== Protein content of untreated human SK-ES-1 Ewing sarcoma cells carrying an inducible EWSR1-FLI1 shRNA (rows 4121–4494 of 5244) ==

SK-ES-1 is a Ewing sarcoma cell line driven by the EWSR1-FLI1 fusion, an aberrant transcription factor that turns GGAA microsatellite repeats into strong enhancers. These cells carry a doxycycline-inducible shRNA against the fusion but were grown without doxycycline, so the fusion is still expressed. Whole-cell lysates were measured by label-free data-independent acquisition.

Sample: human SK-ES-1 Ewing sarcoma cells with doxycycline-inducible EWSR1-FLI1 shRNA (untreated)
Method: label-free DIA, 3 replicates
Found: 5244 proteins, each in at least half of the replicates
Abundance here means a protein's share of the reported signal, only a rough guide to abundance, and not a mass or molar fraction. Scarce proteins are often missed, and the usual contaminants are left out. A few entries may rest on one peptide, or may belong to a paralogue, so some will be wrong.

symbol,protein name,abundance (ppm)
SOWAHC,Ankyrin repeat domain-containing protein SOWAHC,8.3
TMEM209,Transmembrane protein 209,8.3
POLR3E,DNA-directed RNA polymerase III subunit RPC5,8.2
GLTP,Glycolipid transfer protein,8.2
NUMBL,Numb-like protein,8.2
POLR2F,"DNA-directed RNA polymerases I, II, and III subunit RPABC2",8.2
GNB1L,Guanine nucleotide-binding protein subunit beta-like protein 1,8.2
RGS9,Regulator of G-protein signaling 9,8.2
ITM2C,Integral membrane protein 2C,8.2
CGGBP1,CGG triplet repeat-binding protein 1,8.2
ABRACL,Costars family protein ABRACL,8.2
NDUFB7,NADH dehydrogenase [ubiquinone] 1 beta subcomplex subunit 7,8.2
SEC11C,Signal peptidase complex catalytic subunit SEC11C,8.2
AGPAT5,1-acyl-sn-glycerol-3-phosphate acyltransferase epsilon,8.2
LSM6,U6 snRNA-associated Sm-like protein LSm6,8.2
EPDR1,Mammalian ependymin-related protein 1,8.2
MAPK6,Mitogen-activated protein kinase 6,8.1
RGS3,Regulator of G-protein signaling 3,8.1
KAT2B,Histone acetyltransferase KAT2B,8.1
MTM1,Myotubularin,8.1
NABP2,SOSS complex subunit B1,8.1
STX5,Syntaxin-5,8.1
KCMF1,E3 ubiquitin-protein ligase KCMF1,8.1
PAXX,Protein PAXX,8.1
MRPL53,Large ribosomal subunit protein mL53,8.1
GINS4,DNA replication complex GINS protein SLD5,8.1
SMAP1,Stromal membrane-associated protein 1,8.1
TMX4,Thioredoxin-related transmembrane protein 4,8.1
SIPA1L1,Signal-induced proliferation-associated 1-like protein 1,8.1
HDAC6,Protein deacetylase HDAC6,8.1
P3H2,Prolyl 3-hydroxylase 2,8
SLC25A21,Mitochondrial 2-oxodicarboxylate carrier,8
BCR,Breakpoint cluster region protein,8
SNRPG,Small nuclear ribonucleoprotein G,8
PATL1,Protein PAT1 homolog 1,8
TRMT61A,tRNA (adenine(58)-N(1))-methyltransferase catalytic subunit TRMT61A,8
STK38,Serine/threonine-protein kinase 38,8
TIMP3,Metalloproteinase inhibitor 3,8
STRN,Striatin,8
L2HGDH,"L-2-hydroxyglutarate dehydrogenase, mitochondrial",8
RABL3,Rab-like protein 3,8
UBAC1,Ubiquitin-associated domain-containing protein 1,8
PAM16,Mitochondrial import inner membrane translocase subunit TIM16,8
ARHGAP31,Rho GTPase-activating protein 31,8
ZCRB1,Zinc finger CCHC-type and RNA-binding motif-containing protein 1,7.9
GPN1,GPN-loop GTPase 1,7.9
YIF1A,Protein YIF1A,7.9
EIPR1,EARP and GARP complex-interacting protein 1,7.9
PDCD2,Programmed cell death protein 2,7.9
TSC22D4,TSC22 domain family protein 4,7.9
TRIP4,Activating signal cointegrator 1,7.9
CDK19,Cyclin-dependent kinase 19,7.9
MRPL27,Large ribosomal subunit protein bL27m,7.9
ETHE1,"Persulfide dioxygenase ETHE1, mitochondrial",7.9
MYL6B,Myosin light chain 6B,7.8
FIBP,Acidic fibroblast growth factor intracellular-binding protein,7.8
PCOLCE,Procollagen C-endopeptidase enhancer 1,7.8
NDUFAF3,NADH dehydrogenase [ubiquinone] 1 alpha subcomplex assembly factor 3,7.8
PAPSS2,Bifunctional 3'-phosphoadenosine 5'-phosphosulfate synthase 2,7.8
POLE4,DNA polymerase epsilon subunit 4,7.8
ZCCHC17,Zinc finger CCHC domain-containing protein 17,7.8
PCDHA13,Protocadherin alpha-13,7.8
CTSK,Cathepsin K,7.8
SRGAP2,SLIT-ROBO Rho GTPase-activating protein 2,7.8
TOP3A,DNA topoisomerase 3-alpha,7.8
RSBN1,Lysine-specific demethylase 9,7.8
DHRSX,Polyprenol dehydrogenase,7.8
IGBP1,Immunoglobulin-binding protein 1,7.8
TARBP2,RISC-loading complex subunit TARBP2,7.8
PFDN1,Prefoldin subunit 1,7.8
CDCA8,Borealin,7.8
PARS2,"Probable proline--tRNA ligase, mitochondrial",7.7
NAA30,N-alpha-acetyltransferase 30,7.7
MAPK9,Mitogen-activated protein kinase 9,7.7
LSM1,U6 snRNA-associated Sm-like protein LSm1,7.7
BRD1,Bromodomain-containing protein 1,7.7
R3HDM1,R3H domain-containing protein 1,7.7
NAV1,Neuron navigator 1,7.7
EDEM3,ER degradation-enhancing alpha-mannosidase-like protein 3,7.7
MBLAC2,Acyl-coenzyme A thioesterase MBLAC2,7.7
SH3D19,SH3 domain-containing protein 19,7.7
STXBP4,Syntaxin-binding protein 4,7.7
SLC12A9,Solute carrier family 12 member 9,7.6
NPTN,Neuroplastin,7.6
OPA3,Optic atrophy 3 protein,7.6
AURKB,Aurora kinase B,7.6
NUMB,Protein numb homolog,7.6
MARF1,Meiosis regulator and mRNA stability factor 1,7.6
IFITM3,Interferon-induced transmembrane protein 3,7.6
PTGR2,Prostaglandin reductase 2,7.6
ZC3H8,Zinc finger CCCH domain-containing protein 8,7.6
CENPV,Centromere protein V,7.6
PODXL,Podocalyxin,7.6
SSBP3,Single-stranded DNA-binding protein 3,7.6
NCOA6,Nuclear receptor coactivator 6,7.6
RBM6,RNA-binding protein 6,7.6
SEC62,Translocation protein SEC62,7.5
SYT1,Synaptotagmin-1,7.5
RBMX2,"RNA-binding motif protein, X-linked 2",7.5
SNX8,Sorting nexin-8,7.5
SUDS3,Sin3 histone deacetylase corepressor complex component SDS3,7.5
AP4B1,AP-4 complex subunit beta-1,7.5
MVD,Diphosphomevalonate decarboxylase,7.5
DCP1A,mRNA-decapping enzyme 1A,7.5
IFIT5,Interferon-induced protein with tetratricopeptide repeats 5,7.5
REEP4,Receptor expression-enhancing protein 4,7.5
CLCN7,H(+)/Cl(-) exchange transporter 7,7.5
C5orf22,UPF0489 protein C5orf22,7.5
RANBP6,Ran-binding protein 6,7.5
ZNF579,Zinc finger protein 579,7.5
RRP15,RRP15-like protein,7.5
EHMT1,Histone-lysine N-methyltransferase EHMT1,7.4
HOOK1,Protein Hook homolog 1,7.4
COG3,Conserved oligomeric Golgi complex subunit 3,7.4
PRPF39,Pre-mRNA-processing factor 39,7.4
NCOA4,Nuclear receptor coactivator 4,7.4
GMPR,GMP reductase 1,7.4
TRAF1,TNF receptor-associated factor 1,7.4
TMEM168,Transmembrane protein 168,7.4
ARFGAP3,ADP-ribosylation factor GTPase-activating protein 3,7.4
HMMR,Hyaluronan mediated motility receptor,7.4
VAMP2,Vesicle-associated membrane protein 2,7.3
RHOBTB3,Rho-related BTB domain-containing protein 3,7.3
KCNU1,Potassium channel subfamily U member 1,7.3
PRNP,Major prion protein,7.3
MED30,Mediator of RNA polymerase II transcription subunit 30,7.3
CREB1,Cyclic AMP-responsive element-binding protein 1,7.3
ERGIC2,Endoplasmic reticulum-Golgi intermediate compartment protein 2,7.3
POP7,Ribonuclease P protein subunit p20,7.3
VIPAS39,Spermatogenesis-defective protein 39 homolog,7.3
FYCO1,FYVE and coiled-coil domain-containing protein 1,7.3
PIR,Pirin,7.3
SOD2,"Superoxide dismutase [Mn], mitochondrial",7.3
CCDC85C,Coiled-coil domain-containing protein 85C,7.2
CD99L2,CD99 antigen-like protein 2,7.2
TDP2,Tyrosyl-DNA phosphodiesterase 2,7.2
PRAMEF12,PRAME family member 12,7.2
EPHB4,Ephrin type-B receptor 4,7.2
EZH1,Histone-lysine N-methyltransferase EZH1,7.2
ALKAL2,ALK and LTK ligand 2,7.2
STX10,Syntaxin-10,7.2
CHUK,Inhibitor of nuclear factor kappa-B kinase subunit alpha,7.2
MAP3K7,Mitogen-activated protein kinase kinase kinase 7,7.2
ABCC4,ATP-binding cassette sub-family C member 4,7.2
RFT1,Man(5)GlcNAc(2)-PP-dolichol translocation protein RFT1,7.2
MED17,Mediator of RNA polymerase II transcription subunit 17,7.2
EPG5,Ectopic P granules protein 5 homolog,7.1
RXRB,Retinoic acid receptor RXR-beta,7.1
CD47,Leukocyte surface antigen CD47,7.1
RIMOC1,RAB7A-interacting MON1-CCZ1 complex subunit 1,7.1
TSEN34,tRNA-splicing endonuclease subunit Sen34,7.1
NEU1,Sialidase-1,7.1
TTF2,Transcription termination factor 2,7.1
ERC2,ERC protein 2,7.1
FHL3,Four and a half LIM domains protein 3,7
RAB8B,Ras-related protein Rab-8B,7
GPN3,GPN-loop GTPase 3,7
MIOS,GATOR2 complex protein MIOS,7
RAVER2,Ribonucleoprotein PTB-binding 2,7
CCS,Copper chaperone for superoxide dismutase,7
CLYBL,"Citramalyl-CoA lyase, mitochondrial",7
ZFYVE1,Zinc finger FYVE domain-containing protein 1,7
GYG2,Glycogenin-2,7
EMC10,ER membrane protein complex subunit 10,7
ORC1,Origin recognition complex subunit 1,6.9
SLC39A7,Zinc transporter SLC39A7,6.9
CWF19L2,CWF19-like protein 2,6.9
HEATR6,HEAT repeat-containing protein 6,6.9
MRPL54,Large ribosomal subunit protein mL54,6.9
ZBTB34,Zinc finger and BTB domain-containing protein 34,6.9
HECW2,E3 ubiquitin-protein ligase HECW2,6.9
HAX1,HCLS1-associated protein X-1,6.9
SDF2,Stromal cell-derived factor 2,6.9
RRP7A,Ribosomal RNA-processing protein 7 homolog A,6.9
PXN,Paxillin,6.9
TUBG1,Tubulin gamma-1 chain,6.9
SMPD1,Sphingomyelin phosphodiesterase,6.9
COMMD3,COMM domain-containing protein 3,6.8
MED1,Mediator of RNA polymerase II transcription subunit 1,6.8
TPM2,Tropomyosin beta chain,6.8
RAF1,RAF proto-oncogene serine/threonine-protein kinase,6.8
FJX1,Four-jointed box protein 1,6.8
ABCC9,ATP-binding cassette sub-family C member 9,6.8
CCDC136,Coiled-coil domain-containing protein 136,6.8
FERMT1,Fermitin family homolog 1,6.8
KDM6A,Lysine-specific demethylase 6A,6.8
CYFIP2,Cytoplasmic FMR1-interacting protein 2,6.8
SAAL1,Protein SAAL1,6.7
NHSL3,NHS-like protein 3,6.7
POGLUT2,Protein O-glucosyltransferase 2,6.7
OSCP1,Protein OSCP1,6.7
NUDCD2,NudC domain-containing protein 2,6.7
CCDC59,Thyroid transcription factor 1-associated protein 26,6.7
ZC3H7B,Zinc finger CCCH domain-containing protein 7B,6.7
FIG4,Polyphosphoinositide phosphatase,6.7
PTGR1,Prostaglandin reductase 1,6.6
NDUFAF2,NADH dehydrogenase [ubiquinone] 1 alpha subcomplex assembly factor 2,6.6
DLG3,Disks large homolog 3,6.6
KDM2A,Lysine-specific demethylase 2A,6.6
POGLUT1,Protein O-glucosyltransferase 1,6.6
TIMMDC1,"Complex I assembly factor TIMMDC1, mitochondrial",6.6
GOSR1,Golgi SNAP receptor complex member 1,6.6
OCRL,Inositol polyphosphate 5-phosphatase OCRL,6.6
MRFAP1,MORF4 family-associated protein 1,6.6
POLR2L,"DNA-directed RNA polymerases I, II, and III subunit RPABC5",6.6
SV2A,Synaptic vesicle glycoprotein 2A,6.6
RCN3,Reticulocalbin-3,6.6
SNAPIN,SNARE-associated protein Snapin,6.6
KNOP1,Lysine-rich nucleolar protein 1,6.6
YIPF3,Protein YIPF3,6.6
GLIPR2,Golgi-associated plant pathogenesis-related protein 1,6.5
CAMSAP3,Calmodulin-regulated spectrin-associated protein 3,6.5
SMARCD2,SWI/SNF-related matrix-associated actin-dependent regulator of chromatin subfamily D member 2,6.5
ODF2,Outer dense fiber protein 2,6.5
KRT7,"Keratin, type II cytoskeletal 7",6.5
RBBP9,Serine hydrolase RBBP9,6.5
TBC1D10B,TBC1 domain family member 10B,6.5
DHODH,"Dihydroorotate dehydrogenase (quinone), mitochondrial",6.5
RAB3D,Ras-related protein Rab-3D,6.5
YEATS4,YEATS domain-containing protein 4,6.5
TRAPPC1,Trafficking protein particle complex subunit 1,6.5
MIX23,Protein MIX23,6.4
CETN2,Centrin-2,6.4
SYF2,Pre-mRNA-splicing factor SYF2,6.4
ATF2,Cyclic AMP-dependent transcription factor ATF-2,6.4
PKP2,Plakophilin-2,6.4
HAGH,"Hydroxyacylglutathione hydrolase, mitochondrial",6.4
CARD9,Caspase recruitment domain-containing protein 9,6.4
SZRD1,SUZ RNA-binding domain-containing,6.4
SIRT5,"NAD-dependent protein deacylase sirtuin-5, mitochondrial",6.4
EPN2,Epsin-2,6.4
MRPS24,Small ribosomal subunit protein uS3m,6.3
PITPNM1,Membrane-associated phosphatidylinositol transfer protein 1,6.3
CCNL1,Cyclin-L1,6.3
TTC38,Tetratricopeptide repeat protein 38,6.3
AHCYL2,Adenosylhomocysteinase 3,6.3
HS6ST2,Heparan-sulfate 6-O-sulfotransferase 2,6.3
INSR,Insulin receptor,6.3
GFM2,"Ribosome-releasing factor 2, mitochondrial",6.3
MAIP1,"m-AAA protease-interacting protein 1, mitochondrial",6.3
RBL1,Retinoblastoma-like protein 1,6.3
SCAF1,"Splicing factor, arginine/serine-rich 19",6.3
TTC13,Tetratricopeptide repeat protein 13,6.3
PPP6R2,Serine/threonine-protein phosphatase 6 regulatory subunit 2,6.3
LYSMD2,LysM and putative peptidoglycan-binding domain-containing protein 2,6.3
KTI12,Protein KTI12 homolog,6.2
PTP4A2,Protein tyrosine phosphatase type IVA 2,6.2
STEAP1,STEAP1 protein,6.2
WDR91,WD repeat-containing protein 91,6.2
KLB,Beta-klotho,6.2
FLRT2,Leucine-rich repeat transmembrane protein FLRT2,6.2
PTRHD1,Putative peptidyl-tRNA hydrolase PTRHD1,6.2
CLP1,Polyribonucleotide 5'-hydroxyl-kinase Clp1,6.2
LRRC1,Leucine-rich repeat-containing protein 1,6.2
RGS10,Regulator of G-protein signaling 10,6.2
GPALPP1,GPALPP motifs-containing protein 1,6.2
RELCH,RAB11-binding protein RELCH,6.2
NKAP,NF-kappa-B-activating protein,6.1
CHEK2,Serine/threonine-protein kinase Chk2,6.1
CAV2,Caveolin-2,6.1
NAT14,Probable N-acetyltransferase 14,6.1
CC2D1A,Coiled-coil and C2 domain-containing protein 1A,6.1
AVL9,Late secretory pathway protein AVL9 homolog,6.1
PACS1,Phosphofurin acidic cluster sorting protein 1,6.1
SLC16A3,Monocarboxylate transporter 4,6.1
SLC44A2,Choline transporter-like protein 2,6.1
UNC119,Protein unc-119 homolog A,6.1
CDKN2A,Cyclin-dependent kinase inhibitor 2A,6.1
F9,Coagulation factor IX,6.1
SUCO,SUN domain-containing ossification factor,6.1
TSPYL5,Testis-specific Y-encoded-like protein 5,6.1
DPY30,Protein dpy-30 homolog,6.1
OTULIN,Ubiquitin thioesterase otulin,6.1
C2orf49,Ashwin,6.1
UTP23,rRNA-processing protein UTP23 homolog,6
ERMP1,Endoplasmic reticulum metallopeptidase 1,6
SLC43A2,Large neutral amino acids transporter small subunit 4,6
LSAMP,Limbic system-associated membrane protein,6
CD151,CD151 antigen,6
MT-ND4,NADH-ubiquinone oxidoreductase chain 4,6
ATP2B3,Plasma membrane calcium-transporting ATPase 3,6
COMMD4,COMM domain-containing protein 4,6
MYLK,"Myosin light chain kinase, smooth muscle",6
SERF2,Small EDRK-rich factor 2,6
KIF21B,Kinesin-like protein KIF21B,6
SDHC,"Succinate dehydrogenase cytochrome b560 subunit, mitochondrial",6
CEP97,Centrosomal protein of 97 kDa,6
GLRX5,"Glutaredoxin-related protein 5, mitochondrial",5.9
DDR2,Discoidin domain-containing receptor 2,5.9
METTL14,N(6)-adenosine-methyltransferase non-catalytic subunit METTL14,5.9
DNAJC5,DnaJ homolog subfamily C member 5,5.9
FRAS1,Extracellular matrix organizing protein FRAS1,5.9
CSTB,Cystatin-B,5.9
GOLPH3L,Golgi phosphoprotein 3-like,5.9
LENG9,Leukocyte receptor cluster member 9,5.9
VPS37B,Vacuolar protein sorting-associated protein 37B,5.8
RPIA,Ribose-5-phosphate isomerase,5.8
ABHD6,Monoacylglycerol lipase ABHD6,5.8
C2CD2,C2 domain-containing protein 2,5.8
PTPRE,Receptor-type tyrosine-protein phosphatase epsilon,5.8
UQCC2,Ubiquinol-cytochrome c reductase complex assembly factor 2,5.8
TOR2A,Torsin-2A,5.8
GLE1,mRNA export factor GLE1,5.8
PPP2CB,Serine/threonine-protein phosphatase 2A catalytic subunit beta isoform,5.8
TPMT,Thiopurine S-methyltransferase,5.8
ATP5IF1,"ATPase inhibitor, mitochondrial",5.8
MIEN1,Migration and invasion enhancer 1,5.7
MKLN1,Muskelin,5.7
SYNPR,Synaptoporin,5.7
TMED1,Transmembrane emp24 domain-containing protein 1,5.7
ROR2,Tyrosine-protein kinase transmembrane receptor ROR2,5.7
POP4,Ribonuclease P protein subunit p29,5.7
DYNLT1,Dynein light chain Tctex-type 1,5.7
FKBP7,Peptidyl-prolyl cis-trans isomerase FKBP7,5.7
SCAI,Protein SCAI,5.7
KLHDC3,Kelch domain-containing protein 3,5.7
ORC2,Origin recognition complex subunit 2,5.7
CCN1,CCN family member 1,5.7
EI24,Etoposide-induced protein 2.4 homolog,5.7
STX18,Syntaxin-18,5.7
CXADR,Coxsackievirus and adenovirus receptor,5.7
NSD3,Histone-lysine N-methyltransferase NSD3,5.7
TTYH3,Protein tweety homolog 3,5.6
HEBP2,Heme-binding protein 2,5.6
ZWILCH,Protein zwilch homolog,5.6
TOX4,TOX high mobility group box family member 4,5.6
EHBP1L1,EH domain-binding protein 1-like protein 1,5.5
HKDC1,Hexokinase HKDC1,5.5
PHPT1,14 kDa phosphohistidine phosphatase,5.5
RINT1,RAD50-interacting protein 1,5.5
CSRP2,Cysteine and glycine-rich protein 2,5.5
SCML2,Sex comb on midleg-like protein 2,5.5
DNAJC1,DnaJ homolog subfamily C member 1,5.5
PDLIM4,PDZ and LIM domain protein 4,5.5
H1-1,Histone H1.1,5.5
KDELR1,ER lumen protein-retaining receptor 1,5.5
NDRG1,Protein NDRG1,5.5
AUH,"Methylglutaconyl-CoA hydratase, mitochondrial",5.4
SPARC,SPARC,5.4
RAB2B,Ras-related protein Rab-2B,5.4
DYNLT3,Dynein light chain Tctex-type 3,5.4
NDUFB1,NADH dehydrogenase [ubiquinone] 1 beta subcomplex subunit 1,5.4
NUDT19,Acyl-coenzyme A diphosphatase NUDT19,5.4
ZGPAT,Zinc finger CCCH-type with G patch domain-containing protein,5.4
B3GAT3,Galactosylgalactosylxylosylprotein 3-beta-glucuronosyltransferase 3,5.4
CDC42EP1,Cdc42 effector protein 1,5.4
FRMPD3,FERM and PDZ domain-containing protein 3,5.3
HMG20A,High mobility group protein 20A,5.3
BMP1,Bone morphogenetic protein 1,5.3
PANK2,"Pantothenate kinase 2, mitochondrial",5.3
WDR47,WD repeat-containing protein 47,5.3
MCRS1,Microspherule protein 1,5.3
MT-ND2,NADH-ubiquinone oxidoreductase chain 2,5.3
CHEK1,Serine/threonine-protein kinase Chk1,5.3
BUB1B,Mitotic checkpoint serine/threonine-protein kinase BUB1 beta,5.3
LOXL2,Lysyl oxidase homolog 2,5.3
XXYLT1,Xyloside xylosyltransferase 1,5.3
KPTN,KICSTOR complex protein kaptin,5.3
FUT8,"Alpha-(1,6)-fucosyltransferase",5.2
RAI1,Retinoic acid-induced protein 1,5.2
ZNRD2,Protein ZNRD2,5.2
TIMM13,Mitochondrial import inner membrane translocase subunit Tim13,5.2
TDRKH,Tudor and KH domain-containing protein,5.2
DNAJB12,DnaJ homolog subfamily B member 12,5.2
PNKD,Probable thioesterase PNKD,5.2
PAXIP1,PAX-interacting protein 1,5.2
RXRA,Retinoic acid receptor RXR-alpha,5.2
ORC5,Origin recognition complex subunit 5,5.2
ARMH3,Armadillo-like helical domain-containing protein 3,5.2
RPP25,Ribonuclease P protein subunit p25,5.2
ABAT,"4-aminobutyrate aminotransferase, mitochondrial",5.2
NEK10,Serine/threonine-protein kinase Nek10,5.2
BUD13,BUD13 homolog,5.2
MRPS33,Small ribosomal subunit protein mS33,5.2